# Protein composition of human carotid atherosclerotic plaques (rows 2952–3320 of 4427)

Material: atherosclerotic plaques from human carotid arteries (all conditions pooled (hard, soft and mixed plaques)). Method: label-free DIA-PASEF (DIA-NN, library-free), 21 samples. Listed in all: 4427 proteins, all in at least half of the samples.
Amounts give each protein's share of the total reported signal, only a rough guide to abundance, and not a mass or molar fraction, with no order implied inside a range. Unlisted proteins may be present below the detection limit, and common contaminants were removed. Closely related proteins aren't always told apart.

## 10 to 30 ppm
AAMDC – Mth938 domain-containing protein [Q9H7C9]
ABCC1 – Multidrug resistance-associated protein 1 [P33527]
ABCD3 – ATP-binding cassette sub-family D member 3 [P28288]
ABCF1 – ATP-binding cassette sub-family F member 1 [Q8NE71]
ACAD8 – Isobutyryl-CoA dehydrogenase, mitochondrial [Q9UKU7]
ACADSB – Short/branched chain specific acyl-CoA dehydrogenase, mitochondrial [P45954]
ACBD3 – Golgi resident protein GCP60 [Q9H3P7]
ACTG2 – Actin, gamma-enteric smooth muscle [P63267]
ADAM17 – Disintegrin and metalloproteinase domain-containing protein 17 [P78536]
AFG2A – ATPase family gene 2 protein homolog A [Q8NB90]
AGO3/AGO1 – Protein argonaute-3 [Q9H9G7]
AHSP – Alpha-hemoglobin-stabilizing protein [Q9NZD4]
AIF1L – Allograft inflammatory factor 1-like [Q9BQI0]
ALG11 – GDP-Man:Man(3)GlcNAc(2)-PP-Dol alpha-1,2-mannosyltransferase [Q2TAA5]
ANKH – Mineralization regulator ANKH [Q9HCJ1]
ANKRD44 – Serine/threonine-protein phosphatase 6 regulatory ankyrin repeat subunit B [Q8N8A2]
ANO1 – Anoctamin-1 [Q5XXA6]
ANOS1 – Anosmin-1 [P23352]
AP1S2 – AP-1 complex subunit sigma-2 [P56377]
AP3S1 – AP-3 complex subunit sigma-1 [Q92572]
APBB1IP – Amyloid beta A4 precursor protein-binding family B member 1-interacting protein [Q7Z5R6]
APLP2 – Amyloid beta precursor like protein 2 [Q06481]
APOBR – Apolipoprotein B receptor [Q0VD83]
ARHGAP17 – Rho GTPase-activating protein 17 [Q68EM7]
ARHGEF10L – Rho guanine nucleotide exchange factor 10-like protein [Q9HCE6]
ARHGEF17 – Rho guanine nucleotide exchange factor 17 [Q96PE2]
ARHGEF6 – Rho guanine nucleotide exchange factor 6 [Q15052]
ARMC1 – Armadillo repeat-containing protein 1 [Q9NVT9]
ARMC10 – Armadillo repeat-containing protein 10 [Q8N2F6]
ARMC8 – Armadillo repeat-containing protein 8 [Q8IUR7]
ARMCX1 – Armadillo repeat-containing X-linked protein 1 [Q9P291]
ARMCX3 – Armadillo repeat-containing X-linked protein 3 [Q9UH62]
ASAP1 – Arf-GAP with SH3 domain, ANK repeat and PH domain-containing protein 1 [Q9ULH1]
ATOX1 – Copper transport protein ATOX1 [O00244]
ATP2A3 – Sarcoplasmic/endoplasmic reticulum calcium ATPase 3 [Q93084]
ATP5MK – ATP synthase F(0) complex subunit k, mitochondrial [Q96IX5]
AUH – Methylglutaconyl-CoA hydratase, mitochondrial [Q13825]
BAG5 – BAG family molecular chaperone regulator 5 [Q9UL15]
BID – BH3-interacting domain death agonist [P55957]
BIN2 – Bridging integrator 2 [Q9UBW5]
BOLA2 – BolA-like protein 2 [Q9H3K6]
BORCS6 – BLOC-1-related complex subunit 6 [Q96GS4]
BRIX1 – Ribosome biogenesis protein BRX1 homolog [Q8TDN6]
BTN3A3 – Butyrophilin subfamily 3 member A3 [O00478]
C8orf82 – UPF0598 protein C8orf82 [Q6P1X6]
CALHM2 – Calcium homeostasis modulator protein 2 [Q9HA72]
CARMIL1 – F-actin-uncapping protein LRRC16A [Q5VZK9]
CASP6 – Caspase-6 [P55212]
CASP8 – Caspase-8 [Q14790]
CCAR1 – Cell division cycle and apoptosis regulator protein 1 [Q8IX12]
CD40 – Tumor necrosis factor receptor superfamily member 5 [P25942]
CD46 – Membrane cofactor protein [P15529]
CD82 – CD82 antigen [P27701]
CD8A – T-cell surface glycoprotein CD8 alpha chain [P01732]
CDH2 – Cadherin-2 [P19022]
CEACAM6 – Cell adhesion molecule CEACAM6 [P40199]
CFAP20 – Cilia- and flagella-associated protein 20 [Q9Y6A4]
CGGBP1 – CGG triplet repeat-binding protein 1 [Q9UFW8]
CHM – Rab proteins geranylgeranyltransferase component A 1 [P24386]
CHMP4B – Charged multivesicular body protein 4b [Q9H444]
CHPF – Chondroitin sulfate synthase 2 [Q8IZ52]
CHRD – Chordin [Q9H2X0]
CILP – Cartilage intermediate layer protein 1 [O75339]
CISD1 – CDGSH iron-sulfur domain-containing protein 1 [Q9NZ45]
CKMT2 – Creatine kinase S-type, mitochondrial [P17540]
CLASP1 – CLIP-associating protein 1 [Q7Z460]
CLCC1 – Chloride channel CLIC-like protein 1 [Q96S66]
CLSTN1 – Calsyntenin-1 [O94985]
CMPK2 – UMP-CMP kinase 2, mitochondrial [Q5EBM0]
CNOT1 – CCR4-NOT transcription complex subunit 1 [A5YKK6]
CNPY4 – Protein canopy homolog 4 [Q8N129]
CNRIP1 – CB1 cannabinoid receptor-interacting protein 1 [Q96F85]
COA3 – Cytochrome c oxidase assembly factor 3 homolog, mitochondrial [Q9Y2R0]
COLEC12 – Collectin-12 [Q5KU26]
COMMD4 – COMM domain-containing protein 4 [Q9H0A8]
COPG2 – Coatomer subunit gamma-2 [Q9UBF2]
COQ8A – Atypical kinase COQ8A, mitochondrial [Q8NI60]
CPSF6 – Cleavage and polyadenylation specificity factor subunit 6 [Q16630]
CPSF7 – Cleavage and polyadenylation specificity factor subunit 7 [Q8N684]
CRAT – Carnitine O-acetyltransferase [P43155]
CRLF1 – Cytokine receptor-like factor 1 [O75462]
CSF2RA – Granulocyte-macrophage colony-stimulating factor receptor subunit alpha [P15509]
CTNNBL1 – Beta-catenin-like protein 1 [Q8WYA6]
CUL2 – Cullin-2 [Q13617]
CYB5R2 – NADH-cytochrome b5 reductase 2 [Q6BCY4]
CYP4X1 – Cytochrome P450 4X1 [Q8N118]
CYRIA – CYFIP-related Rac1 interactor A [Q9H0Q0]
DCTN5 – Dynactin subunit 5 [Q9BTE1]
DCUN1D1 – DCN1-like protein 1 [Q96GG9]
DDX21 – Nucleolar RNA helicase 2 [Q9NR30]
DIP2B – Disco-interacting protein 2 homolog B [Q9P265]
DIPK2A – Divergent protein kinase domain 2A [Q8NDZ4]
DMTN – Dematin [Q08495]
DNAJA1 – DnaJ homolog subfamily A member 1 [P31689]
DNAJA3 – DnaJ homolog subfamily A member 3, mitochondrial [Q96EY1]
DNAJB6 – DnaJ homolog subfamily B member 6 [O75190]
DNM3 – Dynamin-3 [Q9UQ16]
DOCK5 – Dedicator of cytokinesis protein 5 [Q9H7D0]
DOCK7 – Dedicator of cytokinesis protein 7 [Q96N67]
DOCK8 – Dedicator of cytokinesis protein 8 [Q8NF50]
DPAGT1 – UDP-N-acetylglucosamine--dolichyl-phosphate N-acetylglucosaminephosphotransferase [Q9H3H5]
DPY30 – Protein dpy-30 homolog [Q9C005]
DST – Dystonin [Q03001]
DTNA – Dystrobrevin alpha [Q9Y4J8]
DYSF – Dysferlin [O75923]
EEFSEC – Selenocysteine-specific elongation factor [P57772]
EFL1 – Elongation factor-like GTPase 1 [Q7Z2Z2]
EIF2B2 – Translation initiation factor eIF2B subunit beta [P49770]
EIF3G – Eukaryotic translation initiation factor 3 subunit G [O75821]
ELOVL1 – Very long chain fatty acid elongase 1 [Q9BW60]
EMC7 – Endoplasmic reticulum membrane protein complex subunit 7 [Q9NPA0]
EML3 – Echinoderm microtubule-associated protein-like 3 [Q32P44]
ENOPH1 – Enolase-phosphatase E1 [Q9UHY7]
EPHX2 – Bifunctional epoxide hydrolase 2 [P34913]
EPN2 – Epsin-2 [O95208]
ERAP2 – Endoplasmic reticulum aminopeptidase 2 [Q6P179]
ERC1 – ELKS/Rab6-interacting/CAST family member 1 [Q8IUD2]
ERMP1 – Endoplasmic reticulum metallopeptidase 1 [Q7Z2K6]
EXOC1 – Exocyst complex component 1 [Q9NV70]
EXOC6B – Exocyst complex component 6B [Q9Y2D4]
F8A1 – 40-kDa huntingtin-associated protein [P23610]
FDXR – NADPH:adrenodoxin oxidoreductase, mitochondrial [P22570]
FIBP – Acidic fibroblast growth factor intracellular-binding protein [O43427]
FIP1L1 – Pre-mRNA 3'-end-processing factor FIP1 [Q6UN15]
FMO3 – Flavin-containing monooxygenase 3 [P31513]
FUS – RNA-binding protein FUS [P35637]
FXR1 – RNA-binding protein FXR1 [P51114]
GALT – Galactose-1-phosphate uridylyltransferase [P07902]
GAR1 – H/ACA ribonucleoprotein complex subunit 1 [Q9NY12]
GATM – Glycine amidinotransferase, mitochondrial [P50440]
GCDH – Glutaryl-CoA dehydrogenase, mitochondrial [Q92947]
GCLM – Glutamate--cysteine ligase regulatory subunit [P48507]
GGT1 – Glutathione hydrolase 1 proenzyme [P19440]
GIMAP1 – GTPase IMAP family member 1 [Q8WWP7]
GIT1 – ARF GTPase-activating protein GIT1 [Q9Y2X7]
GNAO1 – Guanine nucleotide-binding protein G(o) subunit alpha [P09471]
GNG5 – Guanine nucleotide-binding protein G(I)/G(S)/G(O) subunit gamma-5 [P63218]
GNPAT – Dihydroxyacetone phosphate acyltransferase [O15228]
GOLGA3 – Golgin subfamily A member 3 [Q08378]
GOLGB1 – Golgin subfamily B member 1 [Q14789]
GP1BA – Platelet glycoprotein Ib alpha chain [P07359]
GPHN – Gephyrin [Q9NQX3]
GPX8 – Probable glutathione peroxidase 8 [Q8TED1]
GRK2 – Beta-adrenergic receptor kinase 1 [P25098]
GRN – Progranulin [P28799]
GSK3A – Glycogen synthase kinase-3 alpha [P49840]
GSTZ1 – Maleylacetoacetate isomerase [O43708]
HARS2 – Histidine--tRNA ligase, mitochondrial [P49590]
HBM – Hemoglobin subunit mu [Q6B0K9]
HBS1L – HBS1-like protein [Q9Y450]
HCFC1 – Host cell factor 1 [P51610]
HDDC2 – 5'-deoxynucleotidase HDDC2 [Q7Z4H3]
HECTD1 – E3 ubiquitin-protein ligase HECTD1 [Q9ULT8]
HINT3 – Adenosine 5'-monophosphoramidase HINT3 [Q9NQE9]
HMGN4 – High mobility group nucleosome-binding domain-containing protein 4 [O00479]
HOOK3 – Protein Hook homolog 3 [Q86VS8]
HPGDS – Hematopoietic prostaglandin D synthase [O60760]
HSP90AB4P – Putative heat shock protein HSP 90-beta 4 [Q58FF6]
HSPA4L – Heat shock 70 kDa protein 4L [O95757]
HVCN1 – Voltage-gated hydrogen channel 1 [Q96D96]
HYCC1 – Hyccin [Q9BYI3]
IDUA – Alpha-L-iduronidase [P35475]
IFIT1 – Antiviral innate immune response effector IFIT1 [P09914]
IGHV3-73 – Immunoglobulin heavy variable 3-73 [A0A0B4J1V6]
IL1RAP – Interleukin-1 receptor accessory protein [Q9NPH3]
INPP5D – Phosphatidylinositol 3,4,5-trisphosphate 5-phosphatase 1 [Q92835]
IRGQ – Immunity-related GTPase family Q protein [Q8WZA9]
ISOC2 – Isochorismatase domain-containing protein 2 [Q96AB3]
ITGA4 – Integrin alpha-4 [P13612]
ITSN1 – Intersectin-1 [Q15811]
ITSN2 – Intersectin-2 [Q9NZM3]
JAK1 – Tyrosine-protein kinase JAK1 [P23458]
JAM3 – Junctional adhesion molecule C [Q9BX67]
KIAA1671 – Uncharacterized protein KIAA1671 [Q9BY89]
KRAS – GTPase KRas [P01116]
KYAT3 – Kynurenine--oxoglutarate transaminase 3 [Q6YP21]
LGALSL – Galectin-related protein [Q3ZCW2]
LGI2 – Leucine-rich repeat LGI family member 2 [Q8N0V4]
LRBA – Lipopolysaccharide-responsive and beige-like anchor protein [P50851]
LY96 – Lymphocyte antigen 96 [Q9Y6Y9]
MACF1 – Microtubule-actin cross-linking factor 1, isoforms 1/2/3/4/5 [Q9UPN3]
MAP1A – Microtubule-associated protein 1A [P78559]
MCFD2 – Multiple coagulation factor deficiency protein 2 [Q8NI22]
MCM7 – DNA replication licensing factor MCM7 [P33993]
MDK – Midkine [P21741]
MFF – Mitochondrial fission factor [Q9GZY8]
MOB3A – MOB kinase activator 3A [Q96BX8]
MOCS2 – Molybdopterin synthase catalytic subunit [O96007]
MRE11 – Double-strand break repair protein MRE11 [P49959]
MRI1 – Methylthioribose-1-phosphate isomerase [Q9BV20]
MSRB3 – Methionine-R-sulfoxide reductase B3 [Q8IXL7]
MTOR – Serine/threonine-protein kinase mTOR [P42345]
MVD – Diphosphomevalonate decarboxylase [P53602]
MYCBP – c-Myc-binding protein [Q99417]
MYCBP2 – E3 ubiquitin-protein ligase MYCBP2 [O75592]
MYG1 – MYG1 exonuclease [Q9HB07]
MYO6 – Unconventional myosin-VI [Q9UM54]
MYOZ1 – Myozenin-1 [Q9NP98]
NAA15 – N-alpha-acetyltransferase 15, NatA auxiliary subunit [Q9BXJ9]
NAAA – N-acylethanolamine-hydrolyzing acid amidase [Q02083]
NCF1 – Neutrophil cytosol factor 1 [P14598]
NCK1 – SH2/SH3 adapter protein NCK1 [P16333]
NCK2 – Cytoplasmic protein NCK2 [O43639]
NCKIPSD – NCK-interacting protein with SH3 domain [Q9NZQ3]
NDRG2 – Protein NDRG2 [Q9UN36]
NDUFAB1 – Acyl carrier protein, mitochondrial [O14561]
NDUFC2 – NADH dehydrogenase [ubiquinone] 1 subunit C2 [O95298]
NFS1 – Cysteine desulfurase [Q9Y697]
NHERF1 – Na(+)/H(+) exchange regulatory cofactor NHE-RF1 [O14745]
NMT2/NMT1 – Glycylpeptide N-tetradecanoyltransferase 2 [O60551]
NRIP2 – Nuclear receptor-interacting protein 2 [Q9BQI9]
NRM – Nurim [Q8IXM6]
NSUN2 – RNA cytosine C(5)-methyltransferase NSUN2 [Q08J23]
NTN1 – Netrin-1 [O95631]
NTPCR – Cancer-related nucleoside-triphosphatase [Q9BSD7]
NUDT2 – Bis(5'-nucleosyl)-tetraphosphatase [asymmetrical] [P50583]
NUP210 – Nuclear pore membrane glycoprotein 210 [Q8TEM1]
NUP54 – Nucleoporin p54 [Q7Z3B4]
NUP98 – Nuclear pore complex protein Nup98-Nup96 [P52948]
OGFR – Opioid growth factor receptor [Q9NZT2]
OLFM4 – Olfactomedin-4 [Q6UX06]
OSBP – Oxysterol-binding protein 1 [P22059]
OSCAR – Osteoclast-associated immunoglobulin-like receptor [Q8IYS5]
OVCA2 – Esterase OVCA2 [Q8WZ82]
OXR1 – Oxidation resistance protein 1 [Q8N573]
P4HA1 – Prolyl 4-hydroxylase subunit alpha-1 [P13674]
P4HA2 – Prolyl 4-hydroxylase subunit alpha-2 [O15460]
PANK4 – 4'-phosphopantetheine phosphatase [Q9NVE7]
PARP10 – Protein mono-ADP-ribosyltransferase PARP10 [Q53GL7]
PARP14 – Protein mono-ADP-ribosyltransferase PARP14 [Q460N5]
PAXX – Protein PAXX [Q9BUH6]
PCSK6 – Proprotein convertase subtilisin/kexin type 6 [P29122]
PDE3A – cGMP-inhibited 3',5'-cyclic phosphodiesterase 3A [Q14432]
PDE6D – Retinal rod rhodopsin-sensitive cGMP 3',5'-cyclic phosphodiesterase subunit delta [O43924]
PDGFC – Platelet-derived growth factor C [Q9NRA1]
PDGFRL – Platelet-derived growth factor receptor-like protein [Q15198]
PDP1 – [Pyruvate dehydrogenase [acetyl-transferring]]-phosphatase 1, mitochondrial [Q9P0J1]
PDPR – Pyruvate dehydrogenase phosphatase regulatory subunit, mitochondrial [Q8NCN5]
PFAS – Phosphoribosylformylglycinamidine synthase [O15067]
PGP – Glycerol-3-phosphate phosphatase [A6NDG6]
PHLDB2 – Pleckstrin homology-like domain family B member 2 [Q86SQ0]
PIGK – GPI-anchor transamidase [Q92643]
PIGU – GPI-anchor transamidase component PIGU [Q9H490]
PIK3R1 – Phosphatidylinositol 3-kinase regulatory subunit alpha [P27986]
PKN2 – Serine/threonine-protein kinase N2 [Q16513]
PLA2G4A – Cytosolic phospholipase A2 [P47712]
PLAUR – Urokinase plasminogen activator surface receptor [Q03405]
PLBD1 – Phospholipase B-like 1 [Q6P4A8]
PLCB3 – 1-phosphatidylinositol 4,5-bisphosphate phosphodiesterase beta-3 [Q01970]
PLCL1 – Inactive phospholipase C-like protein 1 [Q15111]
PLGRKT – Plasminogen receptor (KT) [Q9HBL7]
PLXNC1 – Plexin-C1 [O60486]
POFUT2 – GDP-fucose protein O-fucosyltransferase 2 [Q9Y2G5]
POLR2H – DNA-directed RNA polymerases I, II, and III subunit RPABC3 [P52434]
PPM1F – Protein phosphatase 1F [P49593]
PPM1G – Protein phosphatase 1G [O15355]
PPP1R18 – Phostensin [Q6NYC8]
PPP1R9B – Neurabin-2 [Q96SB3]
PPP2R5C/PPP2R5D – Serine/threonine-protein phosphatase 2A 56 kDa regulatory subunit gamma isoform [Q13362]
PPP5C – Serine/threonine-protein phosphatase 5 [P53041]
PPP6R1 – Serine/threonine-protein phosphatase 6 regulatory subunit 1 [Q9UPN7]
PREB – Guanine nucleotide-exchange factor SEC12 [Q9HCU5]
PREX1 – Phosphatidylinositol 3,4,5-trisphosphate-dependent Rac exchanger 1 protein [Q8TCU6]
PSAT1 – Phosphoserine aminotransferase [Q9Y617]
PSEN1 – Presenilin-1 [P49768]
PSIP1 – PC4 and SFRS1-interacting protein [O75475]
PURB – Transcriptional regulator protein Pur-beta [Q96QR8]
PYM1 – Partner of Y14 and mago [Q9BRP8]
QTRT1 – Queuine tRNA-ribosyltransferase catalytic subunit 1 [Q9BXR0]
RAB27A – Ras-related protein Rab-27A [P51159]
RAB3D – Ras-related protein Rab-3D [O95716]
RABEP1 – Rab GTPase-binding effector protein 1 [Q15276]
RANBP2 – E3 SUMO-protein ligase RanBP2 [P49792]
RASA1 – Ras GTPase-activating protein 1 [P20936]
RASA2 – Ras GTPase-activating protein 2 [Q15283]
RASA3 – Ras GTPase-activating protein 3 [Q14644]
RBM17 – Splicing factor 45 [Q96I25]
RBM3 – RNA-binding protein 3 [P98179]
RBM4 – RNA-binding protein 4 [Q9BWF3]
RECK – Reversion-inducing cysteine-rich protein with Kazal motifs [O95980]
RELA – Transcription factor p65 [Q04206]
RHOB – Rho-related GTP-binding protein RhoB [P62745]
RHOT1 – Mitochondrial Rho GTPase 1 [Q8IXI2]
RIN3 – Ras and Rab interactor 3 [Q8TB24]
RTN1 – Reticulon-1 [Q16799]
S100A12 – Protein S100-A12 [P80511]
SAA1/SAA2 – Serum amyloid A-1 protein [P0DJI8]
SART3 – Spliceosome associated factor 3, U4/U6 recycling protein [Q15020]
SCAMP3 – Secretory carrier-associated membrane protein 3 [O14828]
SCRIB – Protein scribble homolog [Q14160]
SEMA3B – Semaphorin-3B [Q13214]
SEPHS1 – Selenide, water dikinase 1 [P49903]
SGSH – N-sulphoglucosamine sulphohydrolase [P51688]
SH3BP1 – SH3 domain-binding protein 1 [Q9Y3L3]
SLC12A9 – Solute carrier family 12 member 9 [Q9BXP2]
SLC25A19 – Mitochondrial thiamine pyrophosphate carrier [Q9HC21]
SLFN5 – Schlafen family member 5 [Q08AF3]
SMAP1 – Stromal membrane-associated protein 1 [Q8IYB5]
SNAP29 – Synaptosomal-associated protein 29 [O95721]
SNRPA – U1 small nuclear ribonucleoprotein A [P09012]
SNRPA1 – U2 small nuclear ribonucleoprotein A' [P09661]
SNX4 – Sorting nexin-4 [O95219]
SPECC1L – Cytospin-A [Q69YQ0]
SPG21 – Maspardin [Q9NZD8]
SRP19 – Signal recognition particle 19 kDa protein [P09132]
SRP72 – Signal recognition particle subunit SRP72 [O76094]
STEAP3 – Metalloreductase STEAP3 [Q658P3]
STK38L – Serine/threonine-protein kinase 38-like [Q9Y2H1]
STRN – Striatin [O43815]
STXBP5 – Syntaxin-binding protein 5 [Q5T5C0]
TACC1 – Transforming acidic coiled-coil-containing protein 1 [O75410]
TAP2 – Antigen peptide transporter 2 [Q03519]
TBC1D24 – TBC1 domain family member 24 [Q9ULP9]
TBC1D2B – TBC1 domain family member 2B [Q9UPU7]
TBCD – Tubulin-specific chaperone D [Q9BTW9]
TBL2 – Transducin beta-like protein 2 [Q9Y4P3]
TCERG1 – Transcription elongation regulator 1 [O14776]
THEMIS2 – Protein THEMIS2 [Q5TEJ8]
THOP1 – Thimet oligopeptidase [P52888]
THUMPD1 – THUMP domain-containing protein 1 [Q9NXG2]
TIMM50 – Mitochondrial import inner membrane translocase subunit TIM50 [Q3ZCQ8]
TIMM9 – Mitochondrial import inner membrane translocase subunit Tim9 [Q9Y5J7]
TMEM106B – Transmembrane protein 106B [Q9NUM4]
TMEM192 – Transmembrane protein 192 [Q8IY95]
TMEM205 – Transmembrane protein 205 [Q6UW68]
TNFAIP8L3 – Tumor necrosis factor alpha-induced protein 8-like protein 3 [Q5GJ75]
TNKS1BP1 – 182 kDa tankyrase-1-binding protein [Q9C0C2]
TOMM40 – Mitochondrial import receptor subunit TOM40 homolog [O96008]
TOR1A – Torsin-1A [O14656]
TOR4A – Torsin-4A [Q9NXH8]
TPRG1L – Tumor protein p63-regulated gene 1-like protein [Q5T0D9]
TRAPPC2L – Trafficking protein particle complex subunit 2-like protein [Q9UL33]
TRMT112 – Multifunctional methyltransferase subunit TRM112-like protein [Q9UI30]
TSPAN15 – Tetraspanin-15 [O95858]
TTC7B – Tetratricopeptide repeat protein 7B [Q86TV6]
TUBGCP2 – Gamma-tubulin complex component 2 [Q9BSJ2]
TXNIP – Thioredoxin-interacting protein [Q9H3M7]
UBE2D3/UBE2D2 – Ubiquitin-conjugating enzyme E2 D3 [P61077]
UBE2K – Ubiquitin-conjugating enzyme E2 K [P61086]
UBE2L6 – Ubiquitin/ISG15-conjugating enzyme E2 L6 [O14933]
UBE3A – Ubiquitin-protein ligase E3A [Q05086]
UBE3C – Ubiquitin-protein ligase E3C [Q15386]
UBE4A – Ubiquitin conjugation factor E4 A [Q14139]
UBLCP1 – Ubiquitin-like domain-containing CTD phosphatase 1 [Q8WVY7]
UBXN6 – UBX domain-containing protein 6 [Q9BZV1]
UFSP2 – Ufm1-specific protease 2 [Q9NUQ7]
UMPS – Uridine 5'-monophosphate synthase [P11172]
USP10 – Ubiquitin carboxyl-terminal hydrolase 10 [Q14694]
USP47 – Ubiquitin carboxyl-terminal hydrolase 47 [Q96K76]
VAV1 – Proto-oncogene vav [P15498]
VBP1 – Prefoldin subunit 3 [P61758]
VIRMA – Protein virilizer homolog [Q69YN4]
VPS26B – Vacuolar protein sorting-associated protein 26B [Q4G0F5]
VPS33A – Vacuolar protein sorting-associated protein 33A [Q96AX1]
VPS37B – Vacuolar protein sorting-associated protein 37B [Q9H9H4]
VPS39 – Vam6/Vps39-like protein [Q96JC1]
VPS51 – Vacuolar protein sorting-associated protein 51 homolog [Q9UID3]
VSIG4 – V-set and immunoglobulin domain-containing protein 4 [Q9Y279]
WASHC2A – WASH complex subunit 2A [Q641Q2]
WASHC3 – WASH complex subunit 3 [Q9Y3C0]
WDR11 – WD repeat-containing protein 11 [Q9BZH6]
WDR26 – WD repeat-containing protein 26 [Q9H7D7]
WDR81 – WD repeat-containing protein 81 [Q562E7]
WDR91 – WD repeat-containing protein 91 [A4D1P6]
WIPI2 – WD repeat domain phosphoinositide-interacting protein 2 [Q9Y4P8]
YAP1 – Transcriptional coactivator YAP1 [P46937]
YOD1 – Ubiquitin thioesterase OTU1 [Q5VVQ6]
ZC3HAV1L – Zinc finger CCCH-type antiviral protein 1-like [Q96H79]
ZZEF1 – Zinc finger ZZ-type and EF-hand domain-containing protein 1 [O43149]